APZ42_013204 (Cytochrome c-2) in Daphnia magna

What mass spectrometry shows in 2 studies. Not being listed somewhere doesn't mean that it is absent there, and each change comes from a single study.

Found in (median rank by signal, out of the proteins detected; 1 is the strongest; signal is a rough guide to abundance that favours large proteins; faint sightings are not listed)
- whole body	rank 200 of 4400 (1 study)
- gut	rank 300 of 5000 (1 study)
- whole organism	rank 570 of 2300 (1 study)